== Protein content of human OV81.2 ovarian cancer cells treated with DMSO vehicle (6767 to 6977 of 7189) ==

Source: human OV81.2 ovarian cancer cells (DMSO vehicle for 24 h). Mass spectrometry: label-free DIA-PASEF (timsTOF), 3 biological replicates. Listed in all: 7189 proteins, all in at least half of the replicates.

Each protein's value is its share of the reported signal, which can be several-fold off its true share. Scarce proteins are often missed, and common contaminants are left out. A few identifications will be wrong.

Gene,Protein,Abundance (ppm),Found in
CALCOCO1,Calcium-binding and coiled-coil domain-containing protein 1,5.8,3/3
DTX2,Probable E3 ubiquitin-protein ligase DTX2,5.8,3/3
GPN3,GPN-loop GTPase 3,5.8,3/3
ULBP3,UL16-binding protein 3,5.8,3/3
LAMA2,Laminin subunit alpha-2,5.8,3/3
MYORG,Myogenesis-regulating glycosidase,5.8,3/3
RTL8B,Retrotransposon Gag-like protein 8B,5.8,3/3
PMS1,PMS1 protein homolog 1,5.8,3/3
SLC7A6,Y+L amino acid transporter 2,5.8,3/3
TIFA,TRAF-interacting protein with FHA domain-containing protein A,5.8,3/3
ENPP1,Ectonucleotide pyrophosphatase/phosphodiesterase family member 1,5.8,3/3
KLHL7,Kelch-like protein 7,5.8,3/3
RBKS,Ribokinase,5.8,3/3
TXNDC11,Thioredoxin domain-containing protein 11,5.7,3/3
IMMP2L,Mitochondrial inner membrane protease subunit 2,5.7,3/3
NET1,Neuroepithelial cell-transforming gene 1 protein,5.7,3/3
DOT1L,"Histone-lysine N-methyltransferase, H3 lysine-79 specific",5.7,3/3
LIN54,Protein lin-54 homolog,5.7,3/3
HSPA12A,Heat shock 70 kDa protein 12A,5.7,3/3
TMEM132A,Transmembrane protein 132A,5.7,3/3
TRAPPC6A,Trafficking protein particle complex subunit 6A,5.7,3/3
PIGQ,Phosphatidylinositol N-acetylglucosaminyltransferase subunit Q,5.7,3/3
TGFB1I1,Transforming growth factor beta-1-induced transcript 1 protein,5.7,3/3
BANP,Protein BANP,5.7,3/3
NRAP,Nebulin-related-anchoring protein,5.7,3/3
EFNB1,Ephrin-B1,5.7,3/3
PLPP1,Phospholipid phosphatase 1,5.6,3/3
RNF4,E3 ubiquitin-protein ligase RNF4,5.6,3/3
SAMD9L,Sterile alpha motif domain-containing protein 9-like,5.6,3/3
SMPD1,Sphingomyelin phosphodiesterase,5.6,3/3
CYTH1,Cytohesin-1,5.6,3/3
UBAC2,Ubiquitin-associated domain-containing protein 2,5.6,3/3
MARK1,Serine/threonine-protein kinase MARK1,5.6,3/3
SLC31A1,High affinity copper uptake protein 1,5.6,3/3
ATP1A3,Sodium/potassium-transporting ATPase subunit alpha-3,5.6,3/3
TMCO6,Transmembrane and coiled-coil domain-containing protein 6,5.6,3/3
MRFAP1,MORF4 family-associated protein 1,5.6,3/3
LCP1,Plastin-2,5.6,3/3
TMEM30B,Cell cycle control protein 50B,5.6,3/3
COL18A1,Collagen alpha-1(XVIII) chain,5.6,3/3
THUMPD2,U6 snRNA (guanine-N(2))-methyltransferase THUMPD2,5.6,3/3
GOLT1B,Vesicle transport protein GOT1B,5.6,3/3
B3GALNT2,"UDP-GalNAc:beta-1,3-N-acetylgalactosaminyltransferase 2",5.6,3/3
SGO1,Shugoshin 1,5.5,3/3
MIB2,E3 ubiquitin-protein ligase MIB2,5.5,3/3
STARD3,StAR-related lipid transfer protein 3,5.5,3/3
SNAP47,Synaptosomal-associated protein 47,5.5,3/3
ACAD8,"Isobutyryl-CoA dehydrogenase, mitochondrial",5.5,3/3
PTER,N-acetyltaurine hydrolase,5.5,3/3
FANCG,Fanconi anemia group G protein,5.5,3/3
TMEM186,Transmembrane protein 186,5.5,3/3
SEC61A2,Protein transport protein Sec61 subunit alpha isoform 2,5.5,3/3
CNST,Consortin,5.5,3/3
C4A,Complement C4-A,5.4,3/3
IFIH1,Interferon-induced helicase C domain-containing protein 1,5.4,3/3
HCFC2,Host cell factor 2,5.4,3/3
EEIG2,EEIG family member 2,5.4,3/3
PPM1H,Protein phosphatase 1H,5.4,3/3
SLC25A36,Solute carrier family 25 member 36,5.4,3/3
PLEKHG5,Pleckstrin homology domain-containing family G member 5,5.4,2/3
IL6ST,Interleukin-6 receptor subunit beta,5.4,3/3
MELTF,Melanotransferrin,5.4,3/3
PAXIP1,PAX-interacting protein 1,5.4,3/3
TRHDE,Thyrotropin-releasing hormone-degrading ectoenzyme,5.4,2/3
CNNM2,Metal transporter CNNM2,5.4,3/3
CLCN6,H(+)/Cl(-) exchange transporter 6,5.4,3/3
PIP4K2B,Phosphatidylinositol 5-phosphate 4-kinase type-2 beta,5.3,3/3
KIAA1191,Putative monooxygenase p33MONOX,5.3,3/3
IQSEC2,IQ motif and SEC7 domain-containing protein 2,5.3,3/3
PIP5K1C,Phosphatidylinositol 4-phosphate 5-kinase type-1 gamma,5.3,3/3
SMYD4,Protein-lysine N-methyltransferase SMYD4,5.3,3/3
PPP2R3B,Serine/threonine-protein phosphatase 2A regulatory subunit B'' subunit beta,5.3,3/3
CKMT1A,"Creatine kinase U-type, mitochondrial",5.3,3/3
KDELR2,ER lumen protein-retaining receptor 2,5.3,3/3
SNRNP35,U11/U12 small nuclear ribonucleoprotein 35 kDa protein,5.3,3/3
RMDN2,Regulator of microtubule dynamics protein 2,5.3,3/3
USB1,U6 snRNA phosphodiesterase 1,5.3,3/3
HMGN3,High mobility group nucleosome-binding domain-containing protein 3,5.3,3/3
CISD3,"CDGSH iron-sulfur domain-containing protein 3, mitochondrial",5.3,3/3
EMB,Embigin,5.3,3/3
FRMD6,FERM domain-containing protein 6,5.3,3/3
SDHAF3,"Succinate dehydrogenase assembly factor 3, mitochondrial",5.3,3/3
CENPX,Centromere protein X,5.2,3/3
TXNDC16,Thioredoxin domain-containing protein 16,5.2,3/3
MEIS2,Homeobox protein Meis2,5.2,2/3
RBSN,Rabenosyn-5,5.2,3/3
DHRSX,Polyprenol dehydrogenase,5.2,3/3
CERS5,Ceramide synthase 5,5.2,3/3
CHST11,Carbohydrate sulfotransferase 11,5.2,2/3
KDM5B,Lysine-specific demethylase 5B,5.2,3/3
CENATAC,Centrosomal AT-AC splicing factor,5.2,3/3
STARD4,StAR-related lipid transfer protein 4,5.2,3/3
CRIPT,Cysteine-rich PDZ-binding protein,5.2,3/3
ABCD4,Lysosomal cobalamin transporter ABCD4,5.2,3/3
DAB2,Disabled homolog 2,5.2,3/3
FOXP4,Forkhead box protein P4,5.2,3/3
ZNF385A,Zinc finger protein 385A,5.2,3/3
ZNHIT3,Zinc finger HIT domain-containing protein 3,5.2,3/3
CPEB4,Cytoplasmic polyadenylation element-binding protein 4,5.2,3/3
SYNPO2,Synaptopodin-2,5.2,2/3
ZHX3,Zinc fingers and homeoboxes protein 3,5.1,3/3
UBIAD1,UbiA prenyltransferase domain-containing protein 1,5.1,3/3
ARSA,Arylsulfatase A,5.1,3/3
CRYBG3,Very large A-kinase anchor protein,5.1,3/3
USP30,Ubiquitin carboxyl-terminal hydrolase 30,5.1,3/3
PRKAG2,5'-AMP-activated protein kinase subunit gamma-2,5.1,3/3
L1RE1,LINE-1 retrotransposable element ORF1 protein,5.1,3/3
HMGCR,3-hydroxy-3-methylglutaryl-coenzyme A reductase,5.1,2/3
MANBA,Beta-mannosidase,5.1,3/3
TMEM59,Transmembrane protein 59,5.1,3/3
SORCS2,VPS10 domain-containing receptor SorCS2,5.1,3/3
RHBDF2,Inactive rhomboid protein 2,5.1,3/3
GKAP1,G kinase-anchoring protein 1,5,3/3
SLC27A1,Long-chain fatty acid transport protein 1,5,3/3
MIS18BP1,Mis18-binding protein 1,5,2/3
ETV3,ETS translocation variant 3,5,3/3
RFTN1,Raftlin,5,3/3
TSKU,Tsukushi,5,3/3
SNRNP48,U11/U12 small nuclear ribonucleoprotein 48 kDa protein,5,3/3
NDST1,Bifunctional heparan sulfate N-deacetylase/N-sulfotransferase 1,5,3/3
EGFL7,Epidermal growth factor-like protein 7,5,3/3
SELENOI,Ethanolaminephosphotransferase 1,5,3/3
REST,RE1-silencing transcription factor,4.9,3/3
TRNAU1AP,tRNA selenocysteine 1-associated protein 1,4.9,3/3
CTDSP1,Carboxy-terminal domain RNA polymerase II polypeptide A small phosphatase 1,4.9,3/3
TMBIM6,Bax inhibitor 1,4.9,3/3
DGAT1,Diacylglycerol O-acyltransferase 1,4.9,3/3
SP110,Sp110 nuclear body protein,4.9,3/3
SETD9,SET domain-containing protein 9,4.9,3/3
DCTN5,Dynactin subunit 5,4.9,3/3
TEDC1,Tubulin epsilon and delta complex protein 1,4.9,3/3
CCNYL1,Cyclin-Y-like protein 1,4.9,3/3
CHSY1,Chondroitin sulfate synthase 1,4.9,3/3
EPG5,Ectopic P granules protein 5 homolog,4.9,3/3
SPRYD3,SPRY domain-containing protein 3,4.8,3/3
RAPH1,Ras-associated and pleckstrin homology domains-containing protein 1,4.8,3/3
CDCA3,Cell division cycle-associated protein 3,4.8,3/3
ATPSCKMT,ATP synthase subunit C lysine N-methyltransferase,4.8,3/3
MGAT4B,"Alpha-1,3-mannosyl-glycoprotein 4-beta-N-acetylglucosaminyltransferase B",4.8,3/3
ING1,Inhibitor of growth protein 1,4.8,3/3
ODF2,Outer dense fiber protein 2,4.8,3/3
DDR1,Epithelial discoidin domain-containing receptor 1,4.8,3/3
AIF1L,Allograft inflammatory factor 1-like,4.8,3/3
APBB1,Amyloid beta precursor protein binding family B member 1,4.8,3/3
CD274,Programmed cell death 1 ligand 1,4.8,3/3
PET117,"Protein PET117 homolog, mitochondrial",4.8,3/3
SP1,Transcription factor Sp1,4.8,3/3
SEPTIN5,Septin-5,4.8,3/3
LDLRAP1,Low density lipoprotein receptor adapter protein 1,4.8,3/3
TPCN1,Two pore channel protein 1,4.7,3/3
NPDC1,Neural proliferation differentiation and control protein 1,4.7,3/3
CPQ,Carboxypeptidase Q,4.7,2/3
MRPS21,Small ribosomal subunit protein bS21m,4.7,3/3
CCDC82,Coiled-coil domain-containing protein 82,4.7,3/3
NAB1,NGFI-A-binding protein 1,4.7,3/3
COX16,"Cytochrome c oxidase assembly protein COX16 homolog, mitochondrial",4.7,3/3
WDR91,WD repeat-containing protein 91,4.7,3/3
SERPINI1,Neuroserpin,4.7,3/3
SNCB,Beta-synuclein,4.7,3/3
RAB33B,Ras-related protein Rab-33B,4.7,2/3
GTF3C6,General transcription factor 3C polypeptide 6,4.7,3/3
SLC25A29,Mitochondrial basic amino acids transporter,4.7,3/3
SH3PXD2A,SH3 and PX domain-containing protein 2A,4.7,3/3
SELENON,Selenoprotein N,4.7,3/3
FBXL20,F-box/LRR-repeat protein 20,4.7,3/3
TPST1,Protein-tyrosine sulfotransferase 1,4.7,3/3
MAFF,Transcription factor MafF,4.6,3/3
NSD1,"Histone-lysine N-methyltransferase, H3 lysine-36 specific",4.6,3/3
SSNA1,Microtubule nucleation factor SSNA1,4.6,3/3
WDR35,WD repeat-containing protein 35,4.6,3/3
CAPG,Macrophage-capping protein,4.6,3/3
NPRL3,GATOR1 complex protein NPRL3,4.6,3/3
USP40,Ubiquitin carboxyl-terminal hydrolase 40,4.6,3/3
APPBP2,Amyloid protein-binding protein 2,4.6,3/3
EHD3,EH domain-containing protein 3,4.6,3/3
DEPDC1B,DEP domain-containing protein 1B,4.6,3/3
ITM2B,Integral membrane protein 2B,4.6,3/3
ATP11A,Phospholipid-transporting ATPase IH,4.6,3/3
ANTKMT,Adenine nucleotide translocase lysine N-methyltransferase,4.6,3/3
DDX60L,Probable ATP-dependent RNA helicase DDX60-like,4.6,3/3
LRRC14,Leucine-rich repeat-containing protein 14,4.5,3/3
AGGF1,Angiogenic factor with G patch and FHA domains 1,4.5,3/3
IQCJ-SCHIP1/SCHIP1,IQCJ-SCHIP1 readthrough transcript protein,4.5,3/3
KHDRBS3,"KH domain-containing, RNA-binding, signal transduction-associated protein 3",4.5,3/3
NFKBIB,NF-kappa-B inhibitor beta,4.5,3/3
FAM210B,"Protein FAM210B, mitochondrial",4.5,3/3
LIFR,Leukemia inhibitory factor receptor,4.5,2/3
WNT5A,Protein Wnt-5a,4.5,3/3
CEMIP2,Cell surface hyaluronidase CEMIP2,4.5,3/3
ADCK5,Uncharacterized aarF domain-containing protein kinase 5,4.5,3/3
NRP1,Neuropilin-1,4.5,2/3
ARRB1,Beta-arrestin-1,4.4,3/3
NKAPD1,Uncharacterized protein NKAPD1,4.4,3/3
LIN37,Protein lin-37 homolog,4.4,3/3
RALYL,RNA-binding Raly-like protein,4.4,2/3
PPP2R3A,Serine/threonine-protein phosphatase 2A regulatory subunit B'' subunit alpha,4.4,3/3
KIF5A,Kinesin heavy chain isoform 5A,4.4,2/3
PTPRE,Receptor-type tyrosine-protein phosphatase epsilon,4.4,3/3
SELENOH,Selenoprotein H,4.4,3/3
TOPORS,E3 ubiquitin-protein ligase Topors,4.4,3/3
SERPINE1,Plasminogen activator inhibitor 1,4.4,3/3
NRBP2,Nuclear receptor-binding protein 2,4.4,3/3
ATXN2,Ataxin-2,4.4,3/3
SAMD4A,Protein Smaug homolog 1,4.4,3/3
RPS10P5,Putative ribosomal protein eS10-like,4.4,2/3
MTMR3,"Phosphatidylinositol-3,5-bisphosphate 3-phosphatase MTMR3",4.4,3/3
MFSD8,Major facilitator superfamily domain-containing protein 8,4.4,3/3
MKRN1,E3 ubiquitin-protein ligase makorin-1,4.4,3/3
STEAP2,Metalloreductase STEAP2,4.4,2/3
RNF167,E3 ubiquitin-protein ligase RNF167,4.3,3/3
CENPQ,Centromere protein Q,4.3,3/3